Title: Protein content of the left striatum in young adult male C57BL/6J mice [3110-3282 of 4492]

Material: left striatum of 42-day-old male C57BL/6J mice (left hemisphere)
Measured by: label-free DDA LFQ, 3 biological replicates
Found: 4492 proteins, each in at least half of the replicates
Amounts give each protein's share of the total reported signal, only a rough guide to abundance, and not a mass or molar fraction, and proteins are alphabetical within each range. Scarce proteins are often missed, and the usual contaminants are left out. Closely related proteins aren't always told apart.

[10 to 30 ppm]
{"gene": "2310061I04Rik", "protein id": "Q497V8", "name": "2310061I04Rik protein"}
{"gene": "Abcf2", "protein id": "Q99LE6", "name": "ATP-binding cassette sub-family F member 2"}
{"gene": "Abhd14b", "protein id": "Q8VCR7", "name": "Putative protein-lysine deacylase ABHD14B"}
{"gene": "Abraxas2", "protein id": "Q3TCJ1", "name": "BRISC complex subunit Abraxas 2"}
{"gene": "Akap1", "protein id": "O08715", "name": "A-kinase anchor protein 1, mitochondrial"}
{"gene": "Akt3", "protein id": "Q9WUA6", "name": "RAC-gamma serine/threonine-protein kinase"}
{"gene": "Ampd3", "protein id": "O08739", "name": "AMP deaminase 3"}
{"gene": "Ankrd34a", "protein id": "B2RW11", "name": "Ankyrin repeat domain 34A"}
{"gene": "Ano10", "protein id": "Q8BH79", "name": "Anoctamin-10"}
{"gene": "Anpep", "protein id": "P97449", "name": "Aminopeptidase N"}
{"gene": "Araf", "protein id": "P04627", "name": "Serine/threonine-protein kinase A-Raf"}
{"gene": "Arfip1", "protein id": "G5E8V9", "name": "Arfaptin-1"}
{"gene": "Arid1a", "protein id": "A2BH40", "name": "AT-rich interactive domain-containing protein 1A"}
{"gene": "Arl1", "protein id": "P61211", "name": "ADP-ribosylation factor-like protein 1"}
{"gene": "As3mt", "protein id": "Q91WU5", "name": "Arsenite methyltransferase"}
{"gene": "Asic4", "protein id": "Q7TNS7", "name": "Acid-sensing ion channel 4"}
{"gene": "Atg5", "protein id": "Q99J83", "name": "Autophagy protein 5"}
{"gene": "Babam1", "protein id": "Q3UI43", "name": "BRISC and BRCA1-A complex member 1"}
{"gene": "Becn1", "protein id": "O88597", "name": "Beclin-1"}
{"gene": "Cacnb2", "protein id": "Q8CC27", "name": "Voltage-dependent L-type calcium channel subunit beta-2"}
{"gene": "Camk1", "protein id": "Q91YS8", "name": "Calcium/calmodulin-dependent protein kinase type 1"}
{"gene": "Cast", "protein id": "P51125", "name": "Calpastatin"}
{"gene": "Cav1", "protein id": "P49817", "name": "Caveolin-1"}
{"gene": "Cbarp", "protein id": "Q66L44", "name": "Voltage-dependent calcium channel beta subunit-associated regulatory protein"}
{"gene": "Cdc5l", "protein id": "Q6A068", "name": "Cell division cycle 5-like protein"}
{"gene": "Cert1", "protein id": "Q9EQG9", "name": "Ceramide transfer protein"}
{"gene": "Chtop", "protein id": "Q9CY57", "name": "Chromatin target of PRMT1 protein"}
{"gene": "Cmbl", "protein id": "Q8R1G2", "name": "Carboxymethylenebutenolidase homolog"}
{"gene": "Commd5", "protein id": "Q8R395", "name": "COMM domain-containing protein 5"}
{"gene": "Coq8a", "protein id": "Q60936", "name": "Atypical kinase COQ8A, mitochondrial"}
{"gene": "Cpeb4", "protein id": "Q7TN98", "name": "Cytoplasmic polyadenylation element-binding protein 4"}
{"gene": "Cpsf6", "protein id": "Q6NVF9", "name": "Cleavage and polyadenylation specificity factor subunit 6"}
{"gene": "Cpt1a", "protein id": "P97742", "name": "Carnitine O-palmitoyltransferase 1, liver isoform"}
{"gene": "Crbn", "protein id": "Q8C7D2", "name": "Protein cereblon"}
{"gene": "Cspg4", "protein id": "Q8VHY0", "name": "Chondroitin sulfate proteoglycan 4"}
{"gene": "Ctsa", "protein id": "P16675", "name": "Lysosomal protective protein"}
{"gene": "Czib", "protein id": "Q8BHG2", "name": "CXXC motif containing zinc binding protein"}
{"gene": "Ddx46", "protein id": "Q569Z5", "name": "Probable ATP-dependent RNA helicase DDX46"}
{"gene": "Dek", "protein id": "Q7TNV0", "name": "Protein DEK"}
{"gene": "Dip2a", "protein id": "Q8BWT5", "name": "Disco-interacting protein 2 homolog A"}
{"gene": "Dmd", "protein id": "P11531", "name": "Dystrophin"}
{"gene": "Dnajc3", "protein id": "Q91YW3", "name": "DnaJ homolog subfamily C member 3"}
{"gene": "Dtx3", "protein id": "Q80V91", "name": "Probable E3 ubiquitin-protein ligase DTX3"}
{"gene": "Dusp15", "protein id": "Q8R4V2", "name": "Dual specificity protein phosphatase 15"}
{"gene": "Ecsit", "protein id": "Q9QZH6", "name": "Evolutionarily conserved signaling intermediate in Toll pathway, mitochondrial"}
{"gene": "Eefsec", "protein id": "Q9JHW4", "name": "Selenocysteine-specific elongation factor"}
{"gene": "Ehd4", "protein id": "Q9EQP2", "name": "EH domain-containing protein 4"}
{"gene": "Epb41", "protein id": "P48193", "name": "Protein 4.1"}
{"gene": "Esyt2", "protein id": "Q3TZZ7", "name": "Extended synaptotagmin-2"}
{"gene": "Fbxo7", "protein id": "Q3U7U3", "name": "F-box only protein 7"}
{"gene": "Fdx2", "protein id": "Q9CPW2", "name": "Ferredoxin-2, mitochondrial"}
{"gene": "Fibp", "protein id": "Q9JI19", "name": "Acidic fibroblast growth factor intracellular-binding protein"}
{"gene": "Flnb", "protein id": "Q80X90", "name": "Filamin-B"}
{"gene": "Frmd8", "protein id": "Q3UFK8", "name": "FERM domain-containing protein 8"}
{"gene": "Fxn", "protein id": "O35943", "name": "Frataxin, mitochondrial"}
{"gene": "Gatb", "protein id": "Q99JT1", "name": "Glutamyl-tRNA(Gln) amidotransferase subunit B, mitochondrial"}
{"gene": "Gdpgp1", "protein id": "Q3TLS3", "name": "GDP-D-glucose phosphorylase 1"}
{"gene": "Get4", "protein id": "Q9D1H7", "name": "Golgi to ER traffic protein 4 homolog"}
{"gene": "Ggact", "protein id": "Q923B0", "name": "Gamma-glutamylaminecyclotransferase"}
{"gene": "Gosr2", "protein id": "O35166", "name": "Golgi SNAP receptor complex member 2"}
{"gene": "Gpcpd1", "protein id": "Q8C0L9", "name": "Glycerophosphocholine phosphodiesterase GPCPD1"}
{"gene": "Grid1", "protein id": "Q61627", "name": "Glutamate receptor ionotropic, delta-1"}
{"gene": "H1-5", "protein id": "P43276", "name": "Histone H1.5"}
{"gene": "Hace1", "protein id": "Q3U0D9", "name": "E3 ubiquitin-protein ligase HACE1"}
{"gene": "Hdgfl2", "protein id": "Q3UMU9", "name": "Hepatoma-derived growth factor-related protein 2"}
{"gene": "Hid1", "protein id": "Q8R1F6", "name": "Protein HID1"}
{"gene": "Ift22", "protein id": "Q9DAI2", "name": "Intraflagellar transport protein 22 homolog"}
{"gene": "Iglon5", "protein id": "Q8HW98", "name": "IgLON family member 5"}
{"gene": "Ilvbl", "protein id": "Q8BU33", "name": "2-hydroxyacyl-CoA lyase 2"}
{"gene": "Inpp5f", "protein id": "Q8CDA1", "name": "Phosphatidylinositide phosphatase SAC2"}
{"gene": "Kcnq2", "protein id": "Q9Z351", "name": "Potassium voltage-gated channel subfamily KQT member 2"}
{"gene": "Kctd8", "protein id": "Q50H33", "name": "BTB/POZ domain-containing protein KCTD8"}
{"gene": "Kras", "protein id": "P32883", "name": "GTPase KRas"}
{"gene": "L2hgdh", "protein id": "Q91YP0", "name": "L-2-hydroxyglutarate dehydrogenase, mitochondrial"}
{"gene": "Lamtor2", "protein id": "Q9JHS3", "name": "Ragulator complex protein LAMTOR2"}
{"gene": "Lamtor3", "protein id": "O88653", "name": "Ragulator complex protein LAMTOR3"}
{"gene": "Lgmn", "protein id": "O89017", "name": "Legumain"}
{"gene": "Limd2", "protein id": "Q8BGB5", "name": "LIM domain-containing protein 2"}
{"gene": "Lmtk2", "protein id": "Q3TYD6", "name": "Serine/threonine-protein kinase LMTK2"}
{"gene": "Lpgat1", "protein id": "Q91YX5", "name": "Acyl-CoA:lysophosphatidylglycerol acyltransferase 1"}
{"gene": "Lrfn5", "protein id": "Q8BXA0", "name": "Leucine-rich repeat and fibronectin type-III domain-containing protein 5"}
{"gene": "Lrp1b", "protein id": "Q9JI18", "name": "Low-density lipoprotein receptor-related protein 1B"}
{"gene": "Lsm14b", "protein id": "Q8CGC4", "name": "Protein LSM14 homolog B"}
{"gene": "Lsm2", "protein id": "O35900", "name": "U6 snRNA-associated Sm-like protein LSm2"}
{"gene": "Mcam", "protein id": "Q8R2Y2", "name": "Cell surface glycoprotein MUC18"}
{"gene": "Mesd", "protein id": "Q9ERE7", "name": "LRP chaperone MESD"}
{"gene": "Mllt11", "protein id": "P97783", "name": "Protein AF1q"}
{"gene": "Mocs3", "protein id": "A2BDX3", "name": "Adenylyltransferase and sulfurtransferase MOCS3"}
{"gene": "Mrps2", "protein id": "Q924T2", "name": "Small ribosomal subunit protein uS2m"}
{"gene": "Mrps27", "protein id": "Q8BK72", "name": "Small ribosomal subunit protein mS27"}
{"gene": "Mtss2", "protein id": "Q6P9S0", "name": "Protein MTSS 2"}
{"gene": "Mug1", "protein id": "P28665", "name": "Murinoglobulin-1"}
{"gene": "Myl4", "protein id": "P09541", "name": "Myosin light chain 4"}
{"gene": "Naa10", "protein id": "Q9QY36", "name": "N-alpha-acetyltransferase 10"}
{"gene": "Ncbp1", "protein id": "Q3UYV9", "name": "Nuclear cap-binding protein subunit 1"}
{"gene": "Nhp2", "protein id": "Q9CRB2", "name": "H/ACA ribonucleoprotein complex subunit 2"}
{"gene": "Nlgn4l", "protein id": "B0F2B4", "name": "Neuroligin 4-like"}
{"gene": "Nolc1", "protein id": "E9Q5C9", "name": "Nucleolar and coiled-body phosphoprotein 1"}
{"gene": "Nop56", "protein id": "Q9D6Z1", "name": "Nucleolar protein 56"}
{"gene": "Nqo2", "protein id": "Q9JI75", "name": "Ribosyldihydronicotinamide dehydrogenase [quinone]"}
{"gene": "Nubpl", "protein id": "Q9CWD8", "name": "Iron-sulfur cluster transfer protein NUBPL"}
{"gene": "Nucb2", "protein id": "P81117", "name": "Nucleobindin-2"}
{"gene": "Nudt5", "protein id": "Q9JKX6", "name": "ADP-sugar pyrophosphatase"}
{"gene": "Nup62", "protein id": "Q63850", "name": "Nuclear pore glycoprotein p62"}
{"gene": "Parp1", "protein id": "P11103", "name": "Poly [ADP-ribose] polymerase 1"}
{"gene": "Parva", "protein id": "Q9EPC1", "name": "Alpha-parvin"}
{"gene": "Pde7b", "protein id": "Q9QXQ1", "name": "3',5'-cyclic-AMP phosphodiesterase 7B"}
{"gene": "Pds5b", "protein id": "Q4VA53", "name": "Sister chromatid cohesion protein PDS5 homolog B"}
{"gene": "Pir", "protein id": "Q9D711", "name": "Pirin"}
{"gene": "Pnpla8", "protein id": "Q8K1N1", "name": "Calcium-independent phospholipase A2-gamma"}
{"gene": "Poldip2", "protein id": "Q91VA6", "name": "Polymerase delta-interacting protein 2"}
{"gene": "Ppfia4", "protein id": "A0A087WPM2", "name": "Protein tyrosine phosphatase, receptor type, f polypeptide (PTPRF),-interacting protein (liprin), alpha 4"}
{"gene": "Pqbp1", "protein id": "Q91VJ5", "name": "Polyglutamine-binding protein 1"}
{"gene": "Psme2", "protein id": "P97372", "name": "Proteasome activator complex subunit 2"}
{"gene": "Ptcd3", "protein id": "Q14C51", "name": "Small ribosomal subunit protein mS39"}
{"gene": "Rab24", "protein id": "P35290", "name": "Ras-related protein Rab-24"}
{"gene": "Rab27b", "protein id": "Q99P58", "name": "Ras-related protein Rab-27B"}
{"gene": "Rae1", "protein id": "Q8C570", "name": "mRNA export factor"}
{"gene": "Rasa3", "protein id": "Q60790", "name": "Ras GTPase-activating protein 3"}
{"gene": "Rasgef1a", "protein id": "A6H650", "name": "RasGEF domain family, member 1A"}
{"gene": "Rasgrf2", "protein id": "P70392", "name": "Ras-specific guanine nucleotide-releasing factor 2"}
{"gene": "Rbm8a", "protein id": "Q9CWZ3", "name": "RNA-binding protein 8A"}
{"gene": "Rcc1", "protein id": "Q8VE37", "name": "Regulator of chromosome condensation"}
{"gene": "Rcc2", "protein id": "Q8BK67", "name": "Protein RCC2"}
{"gene": "Reep1", "protein id": "Q8BGH4", "name": "Receptor expression-enhancing protein 1"}
{"gene": "Rnf14", "protein id": "Q9JI90", "name": "E3 ubiquitin-protein ligase RNF14"}
{"gene": "Rpl27", "protein id": "P61358", "name": "Large ribosomal subunit protein eL27"}
{"gene": "Rpl36a", "protein id": "P83882", "name": "Large ribosomal subunit protein eL42"}
{"gene": "Sbds", "protein id": "P70122", "name": "Ribosome maturation protein SBDS"}
{"gene": "Scarb2", "protein id": "O35114", "name": "Lysosome membrane protein 2"}
{"gene": "Sel1l", "protein id": "Q9Z2G6", "name": "Protein sel-1 homolog 1"}
{"gene": "Selenoi", "protein id": "Q80TA1", "name": "Ethanolaminephosphotransferase 1"}
{"gene": "Selenot", "protein id": "P62342", "name": "Thioredoxin reductase-like selenoprotein T"}
{"gene": "Sema4a", "protein id": "Q62178", "name": "Semaphorin-4A"}
{"gene": "Sephs1", "protein id": "Q8BH69", "name": "Selenide, water dikinase 1"}
{"gene": "Serpinh1", "protein id": "P19324", "name": "Serpin H1"}
{"gene": "Sestd1", "protein id": "Q80UK0", "name": "SEC14 domain and spectrin repeat-containing protein 1"}
{"gene": "Shisa4", "protein id": "Q8CA71", "name": "Protein shisa-4"}
{"gene": "Slc39a7", "protein id": "Q31125", "name": "Zinc transporter SLC39A7"}
{"gene": "Smad4", "protein id": "P97471", "name": "Mothers against decapentaplegic homolog 4"}
{"gene": "Smarca4", "protein id": "Q3TKT4", "name": "SWI/SNF-related matrix-associated actin-dependent regulator of chromatin subfamily A member 4"}
{"gene": "Smarcb1", "protein id": "Q9Z0H3", "name": "SWI/SNF-related matrix-associated actin-dependent regulator of chromatin subfamily B member 1"}
{"gene": "Smu1", "protein id": "Q3UKJ7", "name": "WD40 repeat-containing protein SMU1"}
{"gene": "Snrpa1", "protein id": "P57784", "name": "U2 small nuclear ribonucleoprotein A'"}
{"gene": "Snrpd1", "protein id": "P62315", "name": "Small nuclear ribonucleoprotein Sm D1"}
{"gene": "Son", "protein id": "Q9QX47", "name": "Protein SON"}
{"gene": "Spryd7", "protein id": "Q3TFQ1", "name": "SPRY domain-containing protein 7"}
{"gene": "Srsf10", "protein id": "Q9R0U0", "name": "Serine/arginine-rich splicing factor 10"}
{"gene": "Srsf11", "protein id": "Q3UIX4", "name": "Serine and arginine-rich splicing factor 11"}
{"gene": "Ssrp1", "protein id": "Q08943", "name": "FACT complex subunit SSRP1"}
{"gene": "Stt3b", "protein id": "Q3TDQ1", "name": "Dolichyl-diphosphooligosaccharide--protein glycosyltransferase subunit STT3B"}
{"gene": "Svop", "protein id": "Q8BFT9", "name": "Synaptic vesicle 2-related protein"}
{"gene": "Tenm1", "protein id": "Q9WTS4", "name": "Teneurin-1"}
{"gene": "Tlnrd1", "protein id": "Q9ERE8", "name": "Talin rod domain-containing protein 1"}
{"gene": "Tmcc2", "protein id": "Q80W04", "name": "Transmembrane and coiled-coil domains protein 2"}
{"gene": "Tmeff1", "protein id": "Q6PFE7", "name": "Tomoregulin-1"}
{"gene": "Tmem263", "protein id": "Q9DAM7", "name": "Transmembrane protein 263"}
{"gene": "Tmem43", "protein id": "Q9DBS1", "name": "Transmembrane protein 43"}
{"gene": "Tmx1", "protein id": "Q8VBT0", "name": "Thioredoxin-related transmembrane protein 1"}
{"gene": "Tnks1bp1", "protein id": "P58871", "name": "182 kDa tankyrase-1-binding protein"}
{"gene": "Tra2a", "protein id": "Q6PFR5", "name": "Transformer-2 protein homolog alpha"}
{"gene": "Trappc6b", "protein id": "Q9D289", "name": "Trafficking protein particle complex subunit 6B"}
{"gene": "Ttbk1", "protein id": "Q6PCN3", "name": "Tau-tubulin kinase 1"}
{"gene": "Tusc2", "protein id": "Q9WVF8", "name": "Tumor suppressor candidate 2"}
{"gene": "Uap1", "protein id": "Q91YN5", "name": "UDP-N-acetylhexosamine pyrophosphorylase"}
{"gene": "Ubac1", "protein id": "Q8VDI7", "name": "Ubiquitin-associated domain-containing protein 1"}
{"gene": "Ubtf", "protein id": "P25976", "name": "Nucleolar transcription factor 1"}
{"gene": "Ubxn4", "protein id": "Q8VCH8", "name": "UBX domain-containing protein 4"}
{"gene": "Usp4", "protein id": "P35123", "name": "Ubiquitin carboxyl-terminal hydrolase 4"}
{"gene": "Vars2", "protein id": "Q3U2A8", "name": "Valine--tRNA ligase, mitochondrial"}
{"gene": "Vwa1", "protein id": "Q8R2Z5", "name": "von Willebrand factor A domain-containing protein 1"}
{"gene": "Xrn2", "protein id": "Q9DBR1", "name": "5'-3' exoribonuclease 2"}
{"gene": "Zer1", "protein id": "Q80ZJ6", "name": "Protein zer-1 homolog"}